# Xenopus tropicalis ldha – L-lactate dehydrogenase [Q6P7L5]

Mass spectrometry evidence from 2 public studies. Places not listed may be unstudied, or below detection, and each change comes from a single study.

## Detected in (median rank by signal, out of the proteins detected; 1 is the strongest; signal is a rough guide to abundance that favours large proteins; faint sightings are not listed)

toe tip [rank 200 of 2300 (1 study)]
toe tip with claw [rank 250 of 2100 (1 study)]
back skin [rank 310 of 2100 (1 study)]
embryo [rank 900 of 1900 (1 study)]